Abcc4, ATP-binding cassette subfamily C member 4 in Rattus norvegicus

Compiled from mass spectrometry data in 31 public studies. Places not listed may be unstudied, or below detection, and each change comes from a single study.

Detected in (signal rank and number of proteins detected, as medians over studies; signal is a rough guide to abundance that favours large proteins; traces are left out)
blood; no. 370 of 1400 (1 study)
NR8383 cells; no. 1500 of 6000 (1 study)
R28 cells; no. 1600 of 4200 (1 study)
urine; no. 1100 of 1900 (1 study)
heart left ventricle; no. 1600 of 3400 (1 study)
spinal cord; no. 2400 of 6600 (3 studies, 2400 to 4300)
lateral septum; no. 1800 of 3800 (1 study)
atrial cardiomyocytes; no. 2100 of 4400 (1 study)
kidney tubules; no. 2600 of 5900 (1 study)
neurointermediate lobe of pituitary; no. 2900 of 7400 (2 studies, 2400 to 3300)
cardiomyocytes; no. 2500 of 5500 (1 study)
heart; no. 2700 of 6400 (3 studies, 2000 to 4000)
kidney; no. 2900 of 7300 (3 studies, 2000 to 3000)
PC12 cells; no. 2200 of 3600 (1 study)
glomerulus; no. 2900 of 6200 (1 study)
submandibular gland; no. 2500 of 4700 (1 study)
INS-1E cells; no. 4000 of 10000 (1 study)
left atrium; no. 3100 of 5600 (1 study)
prostate; no. 2600 of 3900 (1 study)
cultured neuronal cells; no. 3400 of 6300 (1 study)
right atrium; no. 3400 of 5700 (1 study)
INS-1 cells; no. 3300 of 5000 (1 study)
left ventricle; no. 3500 of 5400 (1 study)
right ventricle; no. 3600 of 5300 (1 study)
hippocampus; no. 4600 of 8000 (3 studies, 3300 to 5000)
frontal cortex; no. 4500 of 6700 (1 study)

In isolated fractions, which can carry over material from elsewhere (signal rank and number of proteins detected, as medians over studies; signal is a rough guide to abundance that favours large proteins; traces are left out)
L6 myoblasts, membranes; no. 900 of 6200 (1 study)
INS-1E cells, membranes; no. 2400 of 9300 (1 study)
INS-1E cells, nucleus; no. 2800 of 9300 (1 study)

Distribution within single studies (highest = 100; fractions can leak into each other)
fractions of INS-1E cells: membranes 100, nucleus 89, whole 50, cytoplasm 4

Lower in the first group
membrane-enriched fraction of rat L6 myoblast cell line differentiated into myotubes; 3 days of differentiation vs undifferentiated myoblasts: 1.5x (n=3)
membrane-enriched fraction of rat L6 myoblast cell line differentiated into myotubes; 7-day myotubes vs undifferentiated myoblasts: 1.7x (n=3)
neonatal rat ventricular myocytes in culture; Tbx18 transduction vs GFP transduction: 1.7x (n=5)

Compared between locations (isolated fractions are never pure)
Rattus norvegicus INS-1E cells; cytoplasm vs total lysate: 18x lower (n=3)
Rattus norvegicus INS-1E cells; membrane fraction vs total lysate: 1.7x higher (n=3)
Rattus norvegicus INS-1E cells; nucleus vs total lysate: 1.7x higher (n=3)